**Proteins in guanidine hydrochloride extracts of human aortic valve leaflets from donors and patients with calcific aortic valve disease (rows 1–183 of 735)**

Aortic valve leaflets came from heart transplant donors without valve disease and from patients with calcific aortic valve disease. In the diseased valves, calcified and non-calcified regions were sampled separately. After a salt wash had removed loosely bound proteins, the tissue was extracted with 4 M guanidine hydrochloride to solubilise the tightly bound core extracellular matrix. The extracts were enzymatically deglycosylated before digestion, which makes heavily glycosylated proteoglycans easier to detect.

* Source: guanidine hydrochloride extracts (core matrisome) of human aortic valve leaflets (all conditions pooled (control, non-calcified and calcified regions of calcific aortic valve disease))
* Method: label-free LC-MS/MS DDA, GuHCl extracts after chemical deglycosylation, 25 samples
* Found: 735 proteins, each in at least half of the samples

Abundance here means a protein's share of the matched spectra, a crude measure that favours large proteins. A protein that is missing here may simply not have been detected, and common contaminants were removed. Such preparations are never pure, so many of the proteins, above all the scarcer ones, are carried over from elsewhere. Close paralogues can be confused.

{"rank": 1, "gene_name": "VIM", "amount (%)": 3.2, "known_location": "cytoplasm and cytoskeleton"}
{"rank": 2, "gene_name": "ALB", "amount (%)": 3, "known_location": "secreted"}
{"rank": 3, "gene_name": "TNXB", "amount (%)": 2.8, "known_location": "secreted and extracellular space"}
{"rank": 4, "gene_name": "COL6A3", "amount (%)": 2.5, "known_location": "secreted and extracellular space"}
{"rank": 5, "gene_name": "AHNAK", "amount (%)": 2.2, "known_location": "nucleus"}
{"rank": 6, "gene_name": "PRELP", "amount (%)": 2.1, "known_location": "secreted and extracellular space"}
{"rank": 7, "gene_name": "HSPG2", "amount (%)": 1.7, "known_location": "secreted and extracellular space"}
{"rank": 8, "gene_name": "C3", "amount (%)": 1.6, "known_location": "secreted and cell surface"}
{"rank": 9, "gene_name": "BGN", "amount (%)": 1.6, "known_location": "secreted and extracellular space"}
{"rank": 10, "gene_name": "FN1", "amount (%)": 1.5, "known_location": "secreted and extracellular space"}
{"rank": 11, "gene_name": "VCAN", "amount (%)": 1.5, "known_location": "secreted and extracellular space"}
{"rank": 12, "gene_name": "LUM", "amount (%)": 1.3, "known_location": "secreted and extracellular space"}
{"rank": 13, "gene_name": "LMNA", "amount (%)": 1.2, "known_location": "nucleus and nucleoplasm"}
{"rank": 14, "gene_name": "POSTN", "amount (%)": 1.2, "known_location": "Golgi and secreted"}
{"rank": 15, "gene_name": "CLU", "amount (%)": 1.1, "known_location": "secreted and cytoplasm"}
{"rank": 16, "gene_name": "MYH10", "amount (%)": 1, "known_location": "cell projection and lamellipodium"}
{"rank": 17, "gene_name": "DCN", "amount (%)": 0.98, "known_location": "secreted and extracellular space"}
{"rank": 18, "gene_name": "COL6A1", "amount (%)": 0.98, "known_location": "secreted and extracellular space"}
{"rank": 19, "gene_name": "SPTAN1", "amount (%)": 0.96, "known_location": "cytoplasm and cytoskeleton"}
{"rank": 20, "gene_name": "VTN", "amount (%)": 0.92, "known_location": "secreted and extracellular space"}
{"rank": 21, "gene_name": "TNC", "amount (%)": 0.86, "known_location": "secreted and extracellular space"}
{"rank": 22, "gene_name": "ACTB", "amount (%)": 0.78, "known_location": "cytoplasm and cytoskeleton"}
{"rank": 23, "gene_name": "MYH9", "amount (%)": 0.74, "known_location": "cytoplasm and cytoskeleton"}
{"rank": 24, "gene_name": "TF", "amount (%)": 0.72, "known_location": "secreted"}
{"rank": 25, "gene_name": "FLNA", "amount (%)": 0.71, "known_location": "cytoplasm and cell cortex"}
{"rank": 26, "gene_name": "FGA", "amount (%)": 0.71, "known_location": "secreted"}
{"rank": 27, "gene_name": "OGN", "amount (%)": 0.7, "known_location": "secreted and extracellular space"}
{"rank": 28, "gene_name": "COL6A2", "amount (%)": 0.67, "known_location": "secreted and extracellular space"}
{"rank": 29, "gene_name": "ASPN", "amount (%)": 0.65, "known_location": "secreted and extracellular space"}
{"rank": 30, "gene_name": "ABI3BP", "amount (%)": 0.64, "known_location": "secreted"}
{"rank": 31, "gene_name": "CFH", "amount (%)": 0.63, "known_location": "secreted"}
{"rank": 32, "gene_name": "FGB", "amount (%)": 0.63, "known_location": "secreted"}
{"rank": 33, "gene_name": "H4C1", "amount (%)": 0.62, "known_location": "nucleus and chromosome"}
{"rank": 34, "gene_name": "P0DOX5", "amount (%)": 0.61, "known_location": "secreted and cell membrane"}
{"rank": 35, "gene_name": "ANXA2", "amount (%)": 0.61, "known_location": "secreted and extracellular space"}
{"rank": 36, "gene_name": "PLEC", "amount (%)": 0.61, "known_location": "cytoplasm and cytoskeleton"}
{"rank": 37, "gene_name": "APOA1", "amount (%)": 0.61, "known_location": "secreted"}
{"rank": 38, "gene_name": "A2M", "amount (%)": 0.59, "known_location": "secreted"}
{"rank": 39, "gene_name": "APOE", "amount (%)": 0.58, "known_location": "secreted and extracellular space"}
{"rank": 40, "gene_name": "C4B", "amount (%)": 0.57, "known_location": "secreted and synapse"}
{"rank": 41, "gene_name": "FBN1", "amount (%)": 0.53, "known_location": "secreted and extracellular space"}
{"rank": 42, "gene_name": "APOB", "amount (%)": 0.53, "known_location": "cytoplasm and secreted"}
{"rank": 43, "gene_name": "ITIH1", "amount (%)": 0.51, "known_location": "secreted"}
{"rank": 44, "gene_name": "GSN", "amount (%)": 0.51, "known_location": "cytoplasm and cytoskeleton"}
{"rank": 45, "gene_name": "C5", "amount (%)": 0.48, "known_location": "secreted and target cell membrane"}
{"rank": 46, "gene_name": "FGG", "amount (%)": 0.45, "known_location": "secreted"}
{"rank": 47, "gene_name": "APOA4", "amount (%)": 0.44, "known_location": "secreted"}
{"rank": 48, "gene_name": "FMOD", "amount (%)": 0.44, "known_location": "secreted and extracellular space"}
{"rank": 49, "gene_name": "MYH11", "amount (%)": 0.44, "known_location": "melanosome"}
{"rank": 50, "gene_name": "COL12A1", "amount (%)": 0.43, "known_location": "secreted and extracellular space"}
{"rank": 51, "gene_name": "SERPINA1", "amount (%)": 0.43, "known_location": "secreted and endoplasmic reticulum"}
{"rank": 52, "gene_name": "HBB", "amount (%)": 0.41, "known_location": ""}
{"rank": 53, "gene_name": "ITIH2", "amount (%)": 0.4, "known_location": "secreted"}
{"rank": 54, "gene_name": "LTBP2", "amount (%)": 0.4, "known_location": "secreted and extracellular space"}
{"rank": 55, "gene_name": "COL14A1", "amount (%)": 0.36, "known_location": "secreted and extracellular space"}
{"rank": 56, "gene_name": "PRG4", "amount (%)": 0.36, "known_location": "secreted"}
{"rank": 57, "gene_name": "IGHG2", "amount (%)": 0.36, "known_location": "secreted and cell membrane"}
{"rank": 58, "gene_name": "COL6A6", "amount (%)": 0.36, "known_location": "secreted and extracellular space"}
{"rank": 59, "gene_name": "HP", "amount (%)": 0.36, "known_location": "secreted"}
{"rank": 60, "gene_name": "TUBB4B", "amount (%)": 0.36, "known_location": "cytoplasm and cytoskeleton"}
{"rank": 61, "gene_name": "TPM4", "amount (%)": 0.35, "known_location": "cytoplasm and cytoskeleton"}
{"rank": 62, "gene_name": "COL1A1", "amount (%)": 0.35, "known_location": "secreted and extracellular space"}
{"rank": 63, "gene_name": "COMP", "amount (%)": 0.35, "known_location": "secreted and extracellular space"}
{"rank": 64, "gene_name": "LMNB2", "amount (%)": 0.34, "known_location": "nucleus"}
{"rank": 65, "gene_name": "TGFBI", "amount (%)": 0.33, "known_location": "secreted and extracellular space"}
{"rank": 66, "gene_name": "PLG", "amount (%)": 0.33, "known_location": "secreted"}
{"rank": 67, "gene_name": "P0DOX7", "amount (%)": 0.33, "known_location": "secreted and cell membrane"}
{"rank": 68, "gene_name": "MFGE8", "amount (%)": 0.31, "known_location": "membrane and secreted"}
{"rank": 69, "gene_name": "ANXA1", "amount (%)": 0.31, "known_location": "nucleus and cytoplasm"}
{"rank": 70, "gene_name": "HBA1", "amount (%)": 0.31, "known_location": ""}
{"rank": 71, "gene_name": "SERPINC1", "amount (%)": 0.3, "known_location": "secreted and extracellular space"}
{"rank": 72, "gene_name": "APCS", "amount (%)": 0.3, "known_location": "secreted"}
{"rank": 73, "gene_name": "ATP5F1A", "amount (%)": 0.3, "known_location": "mitochondrion and cell membrane"}
{"rank": 74, "gene_name": "HAPLN1", "amount (%)": 0.3, "known_location": "secreted and extracellular space"}
{"rank": 75, "gene_name": "C9", "amount (%)": 0.29, "known_location": "secreted and target cell membrane"}
{"rank": 76, "gene_name": "HSPA5", "amount (%)": 0.29, "known_location": "endoplasmic reticulum and melanosome"}
{"rank": 77, "gene_name": "IGHM", "amount (%)": 0.28, "known_location": "secreted and cell membrane"}
{"rank": 78, "gene_name": "ITIH4", "amount (%)": 0.28, "known_location": "secreted"}
{"rank": 79, "gene_name": "TIMP3", "amount (%)": 0.28, "known_location": "secreted and extracellular space"}
{"rank": 80, "gene_name": "GFAP", "amount (%)": 0.27, "known_location": "cytoplasm"}
{"rank": 81, "gene_name": "F2", "amount (%)": 0.27, "known_location": "secreted and extracellular space"}
{"rank": 82, "gene_name": "COL1A2", "amount (%)": 0.27, "known_location": "secreted and extracellular space"}
{"rank": 83, "gene_name": "ATP5F1B", "amount (%)": 0.26, "known_location": "mitochondrion"}
{"rank": 84, "gene_name": "DPT", "amount (%)": 0.26, "known_location": "secreted and extracellular space"}
{"rank": 85, "gene_name": "NID2", "amount (%)": 0.26, "known_location": "secreted and extracellular space"}
{"rank": 86, "gene_name": "AEBP1", "amount (%)": 0.25, "known_location": "secreted and cytoplasm"}
{"rank": 87, "gene_name": "OLFML1", "amount (%)": 0.25, "known_location": "secreted"}
{"rank": 88, "gene_name": "NID1", "amount (%)": 0.24, "known_location": "secreted and extracellular space"}
{"rank": 89, "gene_name": "HSPB1", "amount (%)": 0.24, "known_location": "cytoplasm and nucleus"}
{"rank": 90, "gene_name": "PKM", "amount (%)": 0.23, "known_location": "cytoplasm and nucleus"}
{"rank": 91, "gene_name": "LGALS1", "amount (%)": 0.23, "known_location": "secreted and extracellular space"}
{"rank": 92, "gene_name": "PDIA3", "amount (%)": 0.23, "known_location": "endoplasmic reticulum and melanosome"}
{"rank": 93, "gene_name": "COL15A1", "amount (%)": 0.23, "known_location": "secreted and extracellular space"}
{"rank": 94, "gene_name": "TUBA1B", "amount (%)": 0.23, "known_location": "cytoplasm and cytoskeleton"}
{"rank": 95, "gene_name": "AHSG", "amount (%)": 0.22, "known_location": "secreted"}
{"rank": 96, "gene_name": "TGM2", "amount (%)": 0.22, "known_location": "cytoplasm and cytosol"}
{"rank": 97, "gene_name": "GAPDH", "amount (%)": 0.22, "known_location": "cytoplasm and cytosol"}
{"rank": 98, "gene_name": "HSPA1A", "amount (%)": 0.22, "known_location": "cytoplasm and nucleus"}
{"rank": 99, "gene_name": "IGHA1", "amount (%)": 0.22, "known_location": "secreted and cell membrane"}
{"rank": 100, "gene_name": "MSN", "amount (%)": 0.22, "known_location": "cell membrane and cytoplasm"}
{"rank": 101, "gene_name": "SERPINE2", "amount (%)": 0.21, "known_location": "secreted and extracellular space"}
{"rank": 102, "gene_name": "KNG1", "amount (%)": 0.21, "known_location": "secreted and extracellular space"}
{"rank": 103, "gene_name": "CP", "amount (%)": 0.21, "known_location": "secreted"}
{"rank": 104, "gene_name": "TTR", "amount (%)": 0.21, "known_location": "secreted and cytoplasm"}
{"rank": 105, "gene_name": "GC", "amount (%)": 0.21, "known_location": "secreted"}
{"rank": 106, "gene_name": "OLFML3", "amount (%)": 0.2, "known_location": "secreted"}
{"rank": 107, "gene_name": "P4HB", "amount (%)": 0.2, "known_location": "endoplasmic reticulum and melanosome"}
{"rank": 108, "gene_name": "VCP", "amount (%)": 0.2, "known_location": "cytoplasm and cytosol"}
{"rank": 109, "gene_name": "ANXA5", "amount (%)": 0.2, "known_location": ""}
{"rank": 110, "gene_name": "MATN2", "amount (%)": 0.2, "known_location": "secreted"}
{"rank": 111, "gene_name": "DPYSL3", "amount (%)": 0.2, "known_location": "cytoplasm and cell projection"}
{"rank": 112, "gene_name": "AMBP", "amount (%)": 0.2, "known_location": "secreted and endoplasmic reticulum"}
{"rank": 113, "gene_name": "FBLN1", "amount (%)": 0.2, "known_location": "secreted and extracellular space"}
{"rank": 114, "gene_name": "HSPA8", "amount (%)": 0.2, "known_location": "cytoplasm and melanosome"}
{"rank": 115, "gene_name": "TPM1", "amount (%)": 0.19, "known_location": "cytoplasm and cytoskeleton"}
{"rank": 116, "gene_name": "TINAGL1", "amount (%)": 0.19, "known_location": "secreted"}
{"rank": 117, "gene_name": "LAMC1", "amount (%)": 0.19, "known_location": "secreted and extracellular space"}
{"rank": 118, "gene_name": "H2BC5", "amount (%)": 0.19, "known_location": "nucleus and chromosome"}
{"rank": 119, "gene_name": "ACAN", "amount (%)": 0.19, "known_location": "secreted and extracellular space"}
{"rank": 120, "gene_name": "CFB", "amount (%)": 0.19, "known_location": "secreted and cell surface"}
{"rank": 121, "gene_name": "HTRA1", "amount (%)": 0.19, "known_location": "cell membrane and secreted"}
{"rank": 122, "gene_name": "P0DOX8", "amount (%)": 0.19, "known_location": "secreted and cell membrane"}
{"rank": 123, "gene_name": "HADHB", "amount (%)": 0.19, "known_location": "mitochondrion and endoplasmic reticulum"}
{"rank": 124, "gene_name": "MYL6", "amount (%)": 0.19, "known_location": ""}
{"rank": 125, "gene_name": "HPX", "amount (%)": 0.18, "known_location": "secreted"}
{"rank": 126, "gene_name": "ACTA2", "amount (%)": 0.18, "known_location": "cytoplasm and cytoskeleton"}
{"rank": 127, "gene_name": "H2AC4", "amount (%)": 0.18, "known_location": "nucleus and chromosome"}
{"rank": 128, "gene_name": "ANXA6", "amount (%)": 0.18, "known_location": "cytoplasm and melanosome"}
{"rank": 129, "gene_name": "C4BPA", "amount (%)": 0.18, "known_location": "secreted"}
{"rank": 130, "gene_name": "SPTBN1", "amount (%)": 0.18, "known_location": "cytoplasm and cytoskeleton"}
{"rank": 131, "gene_name": "C6", "amount (%)": 0.17, "known_location": "secreted and target cell membrane"}
{"rank": 132, "gene_name": "APOH", "amount (%)": 0.17, "known_location": "secreted"}
{"rank": 133, "gene_name": "CFHR5", "amount (%)": 0.17, "known_location": "secreted"}
{"rank": 134, "gene_name": "DPYSL2", "amount (%)": 0.17, "known_location": "cytoplasm and cytosol"}
{"rank": 135, "gene_name": "FBLN2", "amount (%)": 0.17, "known_location": "secreted and extracellular space"}
{"rank": 136, "gene_name": "MAMDC2", "amount (%)": 0.17, "known_location": "secreted and extracellular space"}
{"rank": 137, "gene_name": "VCL", "amount (%)": 0.17, "known_location": "cell membrane and cell junction"}
{"rank": 138, "gene_name": "HSP90B1", "amount (%)": 0.17, "known_location": "endoplasmic reticulum and sarcoplasmic reticulum lumen"}
{"rank": 139, "gene_name": "APOA2", "amount (%)": 0.16, "known_location": "secreted"}
{"rank": 140, "gene_name": "C7", "amount (%)": 0.16, "known_location": "secreted and target cell membrane"}
{"rank": 141, "gene_name": "MVP", "amount (%)": 0.16, "known_location": "cytoplasm and nucleus"}
{"rank": 142, "gene_name": "C1QB", "amount (%)": 0.16, "known_location": "secreted and cell surface"}
{"rank": 143, "gene_name": "GLUD1", "amount (%)": 0.16, "known_location": "mitochondrion and endoplasmic reticulum"}
{"rank": 144, "gene_name": "SERPINH1", "amount (%)": 0.16, "known_location": "endoplasmic reticulum"}
{"rank": 145, "gene_name": "SERPINF1", "amount (%)": 0.16, "known_location": "secreted and melanosome"}
{"rank": 146, "gene_name": "SERPINA3", "amount (%)": 0.16, "known_location": "secreted"}
{"rank": 147, "gene_name": "HRG", "amount (%)": 0.15, "known_location": "secreted"}
{"rank": 148, "gene_name": "H1-4", "amount (%)": 0.15, "known_location": "nucleus and chromosome"}
{"rank": 149, "gene_name": "H3-3A", "amount (%)": 0.15, "known_location": "nucleus and chromosome"}
{"rank": 150, "gene_name": "CRYAB", "amount (%)": 0.15, "known_location": "cytoplasm and nucleus"}
{"rank": 151, "gene_name": "HSPD1", "amount (%)": 0.15, "known_location": "mitochondrion"}
{"rank": 152, "gene_name": "LTBP4", "amount (%)": 0.15, "known_location": "secreted and extracellular space"}
{"rank": 153, "gene_name": "EEF1A1", "amount (%)": 0.15, "known_location": "cytoplasm and nucleus"}
{"rank": 154, "gene_name": "CALR", "amount (%)": 0.14, "known_location": "endoplasmic reticulum and cytoplasm"}
{"rank": 155, "gene_name": "THBS1", "amount (%)": 0.14, "known_location": "secreted and cell surface"}
{"rank": 156, "gene_name": "S100A10", "amount (%)": 0.14, "known_location": ""}
{"rank": 157, "gene_name": "C8B", "amount (%)": 0.14, "known_location": "secreted and target cell membrane"}
{"rank": 158, "gene_name": "EDIL3", "amount (%)": 0.14, "known_location": "secreted"}
{"rank": 159, "gene_name": "RPS27A", "amount (%)": 0.14, "known_location": "cytoplasm and nucleus"}
{"rank": 160, "gene_name": "CAVIN1", "amount (%)": 0.14, "known_location": "membrane and caveola"}
{"rank": 161, "gene_name": "ITIH3", "amount (%)": 0.14, "known_location": "secreted"}
{"rank": 162, "gene_name": "EMILIN1", "amount (%)": 0.14, "known_location": "secreted and extracellular space"}
{"rank": 163, "gene_name": "CRTAC1", "amount (%)": 0.14, "known_location": "secreted and extracellular space"}
{"rank": 164, "gene_name": "MYL9", "amount (%)": 0.14, "known_location": "cytoplasm and cytoskeleton"}
{"rank": 165, "gene_name": "C1R", "amount (%)": 0.14, "known_location": "secreted and cell surface"}
{"rank": 166, "gene_name": "ENO1", "amount (%)": 0.13, "known_location": "cytoplasm and cell membrane"}
{"rank": 167, "gene_name": "COL18A1", "amount (%)": 0.13, "known_location": "secreted and extracellular space"}
{"rank": 168, "gene_name": "APOC1", "amount (%)": 0.13, "known_location": "secreted"}
{"rank": 169, "gene_name": "SEPTIN2", "amount (%)": 0.13, "known_location": "cytoplasm and cytoskeleton"}
{"rank": 170, "gene_name": "SEPTIN11", "amount (%)": 0.13, "known_location": "cytoplasm and cytoskeleton"}
{"rank": 171, "gene_name": "C8G", "amount (%)": 0.13, "known_location": "secreted and target cell membrane"}
{"rank": 172, "gene_name": "PODN", "amount (%)": 0.12, "known_location": "secreted and extracellular space"}
{"rank": 173, "gene_name": "TAGLN", "amount (%)": 0.12, "known_location": "cytoplasm"}
{"rank": 174, "gene_name": "RPS3", "amount (%)": 0.12, "known_location": "cytoplasm and nucleus"}
{"rank": 175, "gene_name": "GNB2", "amount (%)": 0.12, "known_location": "cytoplasm and perinuclear region"}
{"rank": 176, "gene_name": "TLN1", "amount (%)": 0.12, "known_location": "cell projection and ruffle membrane"}
{"rank": 177, "gene_name": "ACTN1", "amount (%)": 0.12, "known_location": "cytoplasm and cytoskeleton"}
{"rank": 178, "gene_name": "C8A", "amount (%)": 0.12, "known_location": "secreted and target cell membrane"}
{"rank": 179, "gene_name": "PPIA", "amount (%)": 0.12, "known_location": "cytoplasm and secreted"}
{"rank": 180, "gene_name": "PRDX1", "amount (%)": 0.12, "known_location": "cytoplasm and melanosome"}
{"rank": 181, "gene_name": "SERPING1", "amount (%)": 0.12, "known_location": "secreted"}
{"rank": 182, "gene_name": "RPS13", "amount (%)": 0.12, "known_location": "cytoplasm and nucleus"}
{"rank": 183, "gene_name": "ANXA4", "amount (%)": 0.11, "known_location": "zymogen granule membrane"}

Small leucine-rich proteoglycans (prolargin, biglycan, lumican, decorin, mimecan, asporin, fibromodulin) rank high, together with collagen VI chains, tenascin-X, tenascin-C, versican and perlecan. This fits the layered proteoglycan- and collagen-rich matrix of valve leaflets. Plasma proteins such as albumin, complement C3, fibrinogen chains and apolipoproteins are also abundant, which likely reflects plasma retained in the tissue and lipoprotein infiltration of diseased leaflets. Cellular proteins such as vimentin and AHNAK remain prominent after the salt wash. The calcified and non-calcified samples of each diseased valve come from the same patient, so the replicates represent fewer individuals than their number suggests.